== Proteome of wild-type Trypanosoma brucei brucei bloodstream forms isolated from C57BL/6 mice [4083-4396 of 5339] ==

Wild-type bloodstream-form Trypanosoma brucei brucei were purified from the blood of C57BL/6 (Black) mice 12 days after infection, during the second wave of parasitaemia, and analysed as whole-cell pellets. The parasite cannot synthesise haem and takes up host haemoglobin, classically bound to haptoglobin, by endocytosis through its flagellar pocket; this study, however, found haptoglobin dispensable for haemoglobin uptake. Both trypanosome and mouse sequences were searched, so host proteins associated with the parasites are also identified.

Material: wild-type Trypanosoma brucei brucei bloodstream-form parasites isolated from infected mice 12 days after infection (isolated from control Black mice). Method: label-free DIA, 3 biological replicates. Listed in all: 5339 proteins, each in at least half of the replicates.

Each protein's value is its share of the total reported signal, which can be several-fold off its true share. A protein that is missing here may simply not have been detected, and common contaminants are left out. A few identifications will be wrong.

Gene name	Protein	Matched species	Share (ppm)	Found in
Tb927.10.370	calcineurin B subunit, putative		8.1	3/3
Tb927.10.15140	hypothetical protein, conserved		8.1	3/3
Tb927.7.4090	CMGC/DYRK protein kinase, putative		8.1	3/3
Tb927.1.1770	Dithiol glutaredoxin 2	Trypanosoma brucei	8.1	3/3
Tb927.9.6710	kynurenine 3-monooxygenase, putative		8.1	3/3
Tb927.3.4990	oxidoreductase, putative		8.1	3/3
Tb927.7.5520	peptidyl-tRNA hydrolase, putative		8.1	3/3
Tb927.10.10130	RNA-editing substrate binding complex protein RESC8		8.1	3/3
Tb927.9.5620	hypothetical protein, conserved		8.1	3/3
Tb927.11.5740	formin-like protein		8.1	3/3
Tb927.10.3000	Orofaciodigital syndrome 1-like protein, putative		8.1	3/3
Tb927.8.800	proteasome activator complex subunit 4, putative		8.1	3/3
Tb927.10.600	Mitochondrial ribosomal protein L29		8.1	3/3
Tb927.9.9420	hypothetical protein, conserved		8.1	3/3
Tb927.11.450	hypothetical protein, conserved		8.1	3/3
Tb927.4.5110	kinetoplastid kinetochore protein 8		8.1	3/3
Tb927.1.3670	expression site-associated gene 8 (ESAG8) protein, putative	Trypanosoma brucei	8.1	3/3
Tb927.11.12650	palmitoyl acyltransferase 5, putative		8.1	3/3
Tb927.11.7790	Mitochondrial ribosomal protein S16		8.1	3/3
Tb927.11.9450	cyclophilin type peptidyl-prolyl cis-trans isomerase, putative		8.1	3/3
Tb927.7.7340	hypothetical protein, conserved		8.1	3/3
Tb927.9.9640	hypothetical protein, conserved		8.1	3/3
Pcyox1	Prenylcysteine oxidase 1	Mus musculus	8.1	3/3
Tb927.8.7460	zinc transporter, putative		8.1	3/3
Tb927.11.11510	hd phosphohydrolase family protein		8	3/3
Tb927.11.7120	hypothetical protein, conserved		8	3/3
Tb927.6.5150	hypothetical protein, conserved		8	3/3
Tb927.1.610	Uncharacterized protein	Trypanosoma brucei	8	3/3
Tb927.9.3650	Kinesin-13 1		8	3/3
Tb927.6.310	receptor-type adenylate cyclase GRESAG 4, putative		8	3/3
Tb927.9.5350	actin related protein 3, putative		8	3/3
Tb927.11.13490	hypothetical protein, conserved		8	3/3
Tb927.3.4250	hypothetical protein, conserved		8	3/3
Tb927.11.12580	hypothetical protein, conserved		8	2/3
Apod	Apolipoprotein D	Mus musculus	8	2/3
Tb927.9.6310	ABC transporter, putative		8	3/3
Tb927.9.4940	presenilin-like aspartic peptidase, clan AD, family A22A, putative, presenilin-like aspartic peptidase, putative		8	2/3
Tb927.10.10720	Tetraspanin family, putative		8	3/3
Tb927.1.1200	Mitochondrial ribosomal protein S15	Trypanosoma brucei	8	3/3
Tb927.11.9150	Mitochondrial processome subunit 1		7.9	3/3
C7	Complement component C7	Mus musculus	7.9	2/3
Tb927.11.3990	hypothetical protein, conserved		7.9	3/3
Tb927.5.3750	RNA-binding protein, putative		7.9	3/3
Tb927.11.11410	trans-sialidase, putative		7.9	3/3
Tb927.7.1080	hypothetical protein, conserved		7.9	3/3
Tb927.1.990	Enkuring domain-containig protein	Trypanosoma brucei	7.9	3/3
Tb927.9.9170	hypothetical protein, conserved		7.9	3/3
Tb927.11.4520	hypothetical protein, conserved		7.9	3/3
Tb927.2.6100	hypothetical protein, conserved		7.9	3/3
Tb11.v5.0580	delta-6 fatty acid desaturase, putative		7.9	3/3
Tb927.6.4080	ribosomal protein, putative		7.9	3/3
Tb927.6.1530	Glutamine amidotransferase class-I, putative		7.9	3/3
Tb927.8.2590	Basal body protein		7.9	3/3
Tb927.5.2260	Domain of unknown function (DUF306), putative		7.9	2/3
Tb927.6.2760	Basal body protein		7.9	3/3
Tb927.10.3650	NADH-dependent fumarate reductase		7.9	3/3
Tb927.7.2520	Uncharacterised protein family UPF0066, putative		7.8	3/3
Tb11.v5.0880	UDP-Gal or UDP-GlcNAc-dependent glycosyltransferase, putative		7.8	2/3
Tb927.1.1580	electron transport protein SCO1/2, putative	Trypanosoma brucei	7.8	2/3
Tb927.10.3870	hypothetical protein, conserved		7.8	3/3
Tb927.10.6580	EF-hand domain pair, putative		7.8	3/3
Ighv1-52	Immunoglobulin heavy variable 1-52		7.8	3/3
Tb927.11.9270	differentiation inhibitory kinase		7.8	3/3
Tb927.2.2650	hypothetical protein, conserved		7.8	3/3
Tb927.11.3150	conserved protein		7.8	3/3
Tb927.7.6450	tRNA-dihydrouridine synthase 3, putative		7.8	3/3
Tb927.11.15375	hypothetical protein		7.8	3/3
Tb927.10.4250	ADP-ribosylation factor-like 2, arl2		7.8	3/3
Tb927.11.8040	LSU ribosomal protein, mitochondrial, putative		7.8	3/3
Tb927.8.5640	putative succinate dehydrogenase subunit		7.8	3/3
Tb927.11.11300	hypothetical protein, conserved		7.8	3/3
Tb927.10.12800	Zinc finger CCCH domain-containing protein 38		7.8	3/3
Tb927.6.1560	hypothetical protein, conserved		7.7	3/3
Tb927.10.9420	mitochondrial chaperone BCS1, putative		7.7	3/3
Tb927.9.9120	tRNA (guanine-N(7)-)-methyltransferase, putative, methyltransferase, putative		7.7	3/3
Tb927.1.4780	Alpha/beta hydrolase domain-containing protein	Trypanosoma brucei	7.7	3/3
Tb927.10.10380	ATP-dependent DEAD/H RNA helicase, putative		7.7	3/3
Tb927.11.5780	DNA-directed RNA polymerase, mitochondrial		7.7	3/3
Tb927.5.2060	Cell division cycle 5-like protein		7.7	3/3
Tb927.3.970	Mitoribosomal SSU assembly factor 21		7.7	3/3
Tb927.10.10070	WD40 repeat-containing protein		7.7	3/3
Tb927.10.4930	protein phosphatase 2C, putative		7.7	3/3
Tb927.10.9680	SET domain protein 9		7.7	3/3
Tb927.10.14230	hypothetical protein, conserved		7.7	3/3
Tb927.3.4210	hypothetical protein, conserved		7.7	3/3
Tb927.3.4220	Zn-finger domain protein, putative		7.7	3/3
Tb927.11.5730	pre-mRNA-splicing factor ATP-dependent RNA helicase, putative		7.7	3/3
Tb927.10.2250	ubiquitin-conjugating enzyme variant Kua homologue, putative		7.7	3/3
Tb927.11.6720	mRNA cap guanine-N7 methyltransferase, putative		7.7	3/3
Tb927.7.6210	hypothetical protein, conserved		7.7	3/3
Tb927.11.1550	XRN 5'-3' exonuclease N-terminus, putative		7.7	3/3
Tb11.v5.1022	protein kinase, putative		7.6	3/3
Tb927.2.3440	cysteine peptidase, Clan CA, family C51, putative		7.6	3/3
Tb927.5.3340	Mitochondrial import inner membrane translocase subunit 11		7.6	3/3
Tb927.10.11930	beta-D-hydroxybutyrate dehydrogenase		7.6	3/3
Tb927.10.5890	Galactose oxidase, central domain containing protein, putative		7.6	3/3
Tb927.8.2300	Cardiolipin-dependent protein 25kDa		7.6	2/3
Tb927.6.4230	hypothetical protein, conserved		7.6	3/3
Tb927.1.3310	Uncharacterized protein	Trypanosoma brucei	7.6	3/3
Tb927.3.3870	lipase domain protein, putative		7.6	3/3
Tb927.9.6060	ERV/ALR sulfhydryl oxidase domain-containing protein		7.6	3/3
Tb927.11.7050	PA domain containing protein, putative		7.6	3/3
Tb927.3.5150	exonuclease, putative		7.5	3/3
Tb927.3.5290	C2 domain-containing protein		7.5	3/3
Tb927.7.7160	kinetoplastid-specific dual specificity phosphatase, putative		7.5	3/3
Tb927.8.4850	hypothetical protein, conserved		7.5	3/3
Tb927.10.11990	60S ribosome subunit biogenesis protein NIP7, putative		7.5	3/3
Tb927.8.5990	NLE (NUC135) domain/WD domain, G-beta repeat, putative		7.5	3/3
Tb927.5.3730	hypothetical protein, conserved		7.5	3/3
Tb927.8.5970	Cullin 5, putative		7.5	3/3
Tb11.02.5430	Uncharacterized protein	Trypanosoma brucei	7.5	3/3
Tb927.6.4250	hypothetical protein, conserved		7.5	3/3
Tb927.10.8390	Concanavalin A-like lectin/glucanases superfamily/SPRY domain/HECT-domain (ubiquitin-transferase), putative		7.5	3/3
Tb927.9.9300	hypothetical protein, conserved		7.5	3/3
Tb927.5.4300	Serine peptidase, Clan SC, Family S9A, prolyl oligopeptidase, putative		7.4	3/3
Tb927.4.4680	DNA replication complex GINS protein PSF3		7.4	3/3
Tb927.3.5360	FHA domain containing protein, putative		7.4	3/3
Tb927.7.1570	ER membrane protein complex subunit 8		7.4	3/3
Tb927.8.8140	small GTP-binding rab protein, putative		7.4	3/3
Tb927.8.5730	STE20-like serine/threonine-protein kinase 1, putative		7.4	3/3
Tb927.7.2110	kinetoplastid kinetochore protein 11		7.4	3/3
Tb927.5.3940	helicase, putative		7.4	3/3
Tb927.10.9490	expression site-associated gene 3 (ESAG3)-like protein		7.4	3/3
Tb11.v5.0168	FHA domain containing protein, putative		7.4	3/3
Tb927.11.16070	TFIIH basal transcription factor subunit		7.4	3/3
Tb927.11.15520	hypothetical protein, conserved		7.4	3/3
Tb927.10.4170	hypothetical protein, conserved		7.4	3/3
Tb927.11.14740	YqaJ-like viral recombinase domain containing protein, putative		7.3	3/3
Tb927.5.2460	hypothetical protein, conserved		7.3	3/3
Tb927.8.1140	hypothetical protein, conserved		7.3	3/3
Tb927.7.750	hypothetical protein, conserved		7.3	3/3
Tb927.11.11580	hypothetical protein, conserved		7.3	3/3
Tb927.5.1960	hypothetical protein, conserved		7.3	3/3
Tb11.v5.0204	Peptidase M76 family, putative		7.3	3/3
Tb927.4.3190	ubiquitin-conjugating enzyme E2, putative		7.3	3/3
Tb927.1.1530	STE group serine/threonine-protein kinase, putative	Trypanosoma brucei	7.3	3/3
Tb927.4.2540	Neural precursor cell-expressed, developmently downregulated 8		7.3	3/3
Tb927.10.2460	DnaJ domain containing protein, putative		7.3	3/3
Tb927.8.750	nucleolar RNA-binding protein, putative		7.3	3/3
Tb927.9.13040	hypothetical protein, conserved		7.3	3/3
Tb927.11.750	DNA repair protein, putative		7.3	3/3
Tb927.9.2070	hypothetical protein, conserved		7.3	3/3
Tb927.11.13150	UEV domain/Zinc finger, C3HC4 type (RING finger), putative		7.3	3/3
Tb927.4.1590	Present in the outer mitochondrial membrane proteome 28		7.3	3/3
Tb11.v5.0637	hypothetical protein, conserved		7.3	3/3
Tb927.11.9680	hypothetical protein, conserved		7.3	3/3
Tb927.5.4040	Mitochondrial SSU ribosomal protein, putative		7.2	3/3
Tb927.11.8730	Cell division control protein 48, putative		7.2	3/3
Tb927.3.4810	dna replication complex gins protein sld5		7.2	3/3
Tb927.9.2270	hypothetical protein, conserved		7.2	3/3
Tb927.9.9380	sphingomyelin/ceramide phosphorylethanolamine synthase, bifunctional		7.2	3/3
Tb927.8.2670	Putative S-adenosyl-L-methionine-dependent methyltransferase, putative		7.2	3/3
Tb927.11.11480	Trichohyalin, putative		7.2	3/3
Tb927.8.1850	mitochondrial calcium uptake 1		7.2	3/3
Tb927.11.10080	LSU ribosomal protein, mitochondrial, putative		7.2	3/3
Rnase4	Ribonuclease 4	Mus musculus	7.2	2/3
Tb927.9.7020	hypothetical protein, conserved		7.2	3/3
Tb927.3.4470	EF-hand domain-containing protein		7.2	3/3
Tb927.10.7620	mitochondrial ATP-dependent zinc metallopeptidase, putative		7.2	3/3
Tb927.11.16630	major facilitator superfamily, putative		7.2	3/3
Tb927.8.2020	agmatinase, putative		7.2	3/3
Tb927.10.8710	centrin-3		7.2	3/3
Tb927.7.1290	ER membrane protein complex subunit 7		7.2	3/3
Tb927.10.420	Exocyst complex component EXO99		7.2	3/3
Tb927.10.14280	mitochondrial carrier protein		7.1	3/3
Tb927.7.6270	aminotripeptidase, putative, peptidase t, putative		7.1	3/3
Tb927.9.3580	hypothetical protein, conserved		7.1	3/3
Tb927.2.2240	exportin-T, putative		7.1	3/3
Tb927.11.9950	Spliced Leader Array Protein 1		7.1	3/3
Tb927.4.2730	kinesin, putative		7.1	3/3
Tb927.8.7440	lipase, putative		7.1	3/3
Tb927.7.5890	WD40 repeat-containing protein		7.1	3/3
Tb927.11.5365	hypothetical protein		7.1	3/3
Tb927.11.13950	Mut7-C RNAse domain containing protein, putative		7.1	3/3
Tb927.11.11240	Flagellum attachment zone protein 45		7.1	3/3
Tb927.2.4400	SSU ribosomal protein, mitochondrial, putative		7.1	3/3
Tb927.11.1630	LSU ribosomal protein, mitochondrial, putative		7.1	3/3
Tb927.11.10250	hypothetical protein, conserved		7.1	3/3
Tb927.11.16380	TPR repeat, putative		7.1	3/3
Tb927.10.460	NIMA-related protein kinase		7.1	3/3
Tb927.10.5110			7.1	3/3
Tb927.11.3940	hypothetical protein, conserved		7	3/3
Tb927.10.15460	Vacuolar protein sorting associated protein 36, putative		7	3/3
Tb927.11.970	hypothetical protein, conserved		7	3/3
Tb927.9.13240	hypothetical protein, conserved		7	3/3
Tb927.9.11880	Mitochondrial SSU ribosomal protein, putative		7	3/3
Tb927.9.15650	hypothetical protein		7	3/3
Tb927.10.10030	hypothetical protein, conserved		7	3/3
Tb927.3.710	RING-variant domain containing protein, putative		7	3/3
Tb11.v5.0273	hypothetical protein, conserved		7	3/3
Tb927.10.3590	hypothetical protein, conserved		7	3/3
XPB	TFIIH basal transcription factor complex helicase/translocase XPB subunit	Trypanosoma brucei	7	3/3
Tb11.v5.0765	N-acetylglucosaminyl-phosphatidylinositol biosynthetic protein, putative		7	3/3
Tb927.9.10060	hypothetical protein, conserved		7	3/3
Tb05.5K5.60	RRP15-like protein, putative		7	3/3
Tb927.8.7860	receptor-type adenylate cyclase GRESAG 4, putative		7	3/3
Tb10.v4.0034	SAP domain containing protein, putative		7	3/3
Tb927.10.15080	WD40 Repeat 1		7	3/3
Tb927.6.830	hypothetical protein, conserved		7	3/3
Tb927.11.14150	pre-mRNA splicing factor, putative		7	3/3
Tb11.v5.0555	hypothetical protein, conserved		7	3/3
Tb927.11.12590	Der1-like family, putative		7	3/3
Tb927.10.6850	Mitochondrial ribosomal protein S18, putative		6.9	3/3
Tb927.11.4840	hypothetical protein, conserved		6.9	3/3
Tb927.10.12930	hypothetical protein, conserved		6.9	3/3
Tb927.6.3170	hypothetical protein, conserved		6.9	3/3
Tb927.8.5890	histone chaperone ASF1B		6.9	3/3
Tb927.10.7600	Centrosomal protein POC5, putative		6.9	3/3
Serpina3m	Serine protease inhibitor A3M	Mus musculus	6.9	3/3
Tb927.9.4630	hypothetical protein, conserved		6.9	3/3
Tb927.5.3700	hypothetical protein, conserved		6.9	3/3
Tb927.10.3130	myotubularin-associated protein, putative		6.9	3/3
Tb927.6.890	hypothetical protein, conserved		6.9	3/3
Tb927.10.5170	XPC-binding domain containing protein, putative		6.9	3/3
Tb927.11.14650	SUMO-interacting motif-containing protein		6.9	3/3
Tb927.11.3550	XPA-interacting protein, putative		6.9	3/3
Tb927.11.7950	kinetoplastid-specific dual specificity phosphatase, putative		6.9	3/3
Tb927.11.2040	STE/STE11 serine/threonine-protein kinase, putative		6.9	3/3
Tb927.11.13700	Basal body protein		6.9	3/3
Tb927.7.2130	Uncharacterized conserved protein (DUF2036), putative		6.9	3/3
Tb927.11.14080	cyclin 2		6.9	3/3
Tb927.9.11720	Iron-sulfur cluster assembly protein		6.9	3/3
Tb927.8.6320	hypothetical protein, conserved		6.8	3/3
Masp1	Mannan-binding lectin serine protease 1	Mus musculus	6.8	2/3
Tb927.1.1340	Quinonprotein alcohol dehydrogenase-like protein, putative	Trypanosoma brucei	6.8	3/3
Tb11.v5.0236	transcription factor Tfb2, putative		6.8	3/3
Tb927.10.11810	hypothetical protein, conserved		6.8	3/3
Tb927.1.4480	WD repeat and HMG-box DNA-binding protein, putative	Trypanosoma brucei	6.8	3/3
Tb927.11.360	ATP-binding protein, putative		6.8	3/3
Tb11.v5.0758	Protein of unknown function (DUF1448), putative	Trypanosoma brucei	6.8	3/3
Tb927.10.1870	LSU ribosomal protein, mitochondrial, putative		6.8	3/3
Tb927.10.13090	PhoD-like phosphatase, putative		6.8	3/3
Tb927.2.4020	NEDD8-activating enzyme E1 regulatory subunit, putative		6.8	3/3
Tb927.3.1750	Mad2-like HORMA domain containing protein		6.8	3/3
Tb927.11.6030	ras-like small GTPase, putative		6.8	3/3
Tb927.9.4910	3-phosphoinositide-dependent protein kinase 1, putative		6.8	3/3
Tb927.4.3360	hypothetical protein, conserved		6.8	3/3
Tb927.10.3110	DNA primase large subunit, putative		6.8	3/3
Tb927.11.2580	Present in the outer mitochondrial membrane proteome 11		6.8	2/3
Tb927.5.4310	GTP-binding protein, putative		6.7	3/3
Tb11.0550	hypothetical protein, conserved		6.7	3/3
Tb927.4.3420	wee1-like protein kinase		6.7	3/3
Tb927.11.9560	oxidoreductase, putative		6.7	3/3
Tb927.5.293b	alpha/beta hydrolase family, putative	Trypanosoma brucei	6.7	3/3
Tb927.4.3030	mediator of rna polymerase ii transcription subunit 2		6.7	3/3
Tb927.7.1250	hypothetical protein, conserved		6.7	3/3
Tb927.11.16010	hypothetical protein, conserved		6.7	3/3
Tb927.8.3110	Mitochondrial ribosomal protein S9		6.7	3/3
Tb927.5.2650	D-arabinono-1,4-lactone oxidase, L-galactonolactone oxidase		6.7	3/3
Tb927.11.17020	hypothetical protein, conserved		6.7	3/3
Tb927.11.5860	AGC/RSK family serine/threonine kinase, putative		6.7	3/3
Tb927.5.3310	hypothetical protein, conserved		6.7	3/3
Tb927.6.1630	mitochondrial carrier protein, putative		6.7	3/3
Tb927.9.3480	U5Cwc21 small nuclear ribonucleoprotein		6.7	3/3
Tb927.5.4290	hypothetical protein, conserved		6.6	3/3
Tb927.11.4490	long-chain-fatty-acid-CoA ligase, putative		6.6	3/3
Tb927.9.6100	PTP1-interacting protein, 39 kDa		6.6	2/3
Tb927.11.5620	SUMO-interacting motif-containing protein		6.6	3/3
Tb927.4.3770	calcium/calmodulin-dependent protein kinase, putative		6.6	3/3
Tb927.9.11910	peroxidase, putative		6.6	3/3
Tb927.10.4980	ubiquitin-like protein DSK2, putative		6.6	3/3
Tb927.5.2370	hydrolase, alpha/beta fold family, putative		6.6	3/3
Tb927.11.1250	Mitochondrial SSU ribosomal protein, putative		6.6	3/3
Tb927.9.14330	mismatch repair protein PMS1, putative		6.6	3/3
Tb927.10.8380	hypothetical protein, conserved		6.6	3/3
Tb927.11.16980	chaperone protein DnaJ, putative		6.6	3/3
Tb927.3.1420	hypothetical protein, conserved		6.6	3/3
Tb927.7.6310	polo-like protein kinase		6.6	3/3
Tb927.7.3890	hypothetical protein, conserved		6.6	3/3
Tb927.4.4510	protein phosphatase 2C, putative		6.6	3/3
Tb927.1.5060	variant surface glycoprotein (VSG)-related, putative	Trypanosoma brucei	6.6	3/3
Tb927.4.790	hypothetical protein, conserved		6.6	3/3
Tb11.v5.0680	hypothetical protein, conserved		6.6	3/3
Tb927.11.15675	hypothetical protein		6.5	2/3
Tb927.6.2650	nucleolar mif4g domain-containing protein 1		6.5	3/3
Tb927.3.1340	Nuclear cap-binding protein subunit 66		6.5	3/3
Tb927.4.1380	D-Tyr-tRNA(Tyr) deacylase, putative		6.5	3/3
Tb927.4.840	Histidine kinase-, DNA gyrase B-, and HSP90-like ATPase, putative		6.5	3/3
Tb927.6.1070	hypothetical protein, conserved		6.5	3/3
Tb927.3.1450	CorA-like Mg2+ transporter protein, putative		6.5	3/3
Tb927.11.4930	Phosducin, putative		6.5	3/3
Fcn1	Ficolin-1	Mus musculus	6.5	2/3
Tb927.11.5270	ubiquitin carboxyl-terminal hydrolase, putative		6.5	3/3
Tb927.5.2880	chaperone protein DnaJ, putative		6.5	3/3
Tb927.8.5860	mitochondrial ribosomal protein L17		6.5	3/3
Tb927.2.4670	hypothetical protein, conserved		6.5	3/3
Tb927.9.14130	hypothetical protein, conserved		6.5	3/3
Tb927.4.1650	hypothetical protein, conserved		6.5	3/3
Tb927.7.2810	hypothetical protein, conserved		6.5	3/3
Tb927.8.6260	hypothetical protein, conserved		6.5	3/3
Tb927.5.3590	Putative zinc finger motif, C2HC5-type/ASCH domain containing protein, putative		6.4	3/3
Tb927.10.11570	hypothetical protein, conserved		6.4	3/3
Tb927.10.10090	Component of motile flagella 14		6.4	3/3
Tb927.10.6990	zinc finger protein, FYVE/PHD-type, putative		6.4	3/3
Tb927.2.5890	hypothetical protein, conserved		6.4	3/3
Tb927.9.1540	protein phosphatase 2B, putative		6.4	3/3
Tb927.6.2990	Putative papain-like cysteine peptidase (DUF1796), putative		6.4	3/3
Tb927.7.5630	hypothetical protein, conserved		6.4	3/3
Tb927.10.11970	glutamine aminotransferase (GlnAT)		6.4	3/3
Tb927.10.2200	hypothetical protein, conserved		6.4	3/3
Tb11.v5.0597	hypothetical protein, conserved		6.4	3/3
Tb927.10.4720	Ankyrin repeats (many copies), putative		6.4	3/3
Tb927.1.3400	Bromodomain factor 6	Trypanosoma brucei	6.4	3/3
Tb927.3.1180	hypothetical protein, conserved		6.4	3/3
Tb927.8.1720	phosphatidylglycerolphosphate synthase, mitochondrial		6.4	3/3
Tb927.5.1670	EARP and GARP complex-interacting protein 1, putative		6.4	3/3
Tb927.7.220	CDP-DAG synthase		6.4	3/3
PIF8	ATP-dependent DNA helicase-like PIF8	Trypanosoma brucei	6.3	3/3
Hsp90b1	Endoplasmin	Mus musculus	6.3	3/3
Tb927.9.7210	mitochondrial exoribonuclease DSS-1		6.3	3/3
Tb927.1.4730	Ribonuclease H2 non-catalytic subunit (Ylr154p-like), putative	Trypanosoma brucei	6.3	3/3
Tb927.8.6470	SET domain protein 23		6.3	3/3
Tb927.2.2020	expression site-associated gene 3 (ESAG3) protein, putative		6.3	3/3
Tb927.11.13580	ubiquinone biosynthesis protein-like protein		6.3	3/3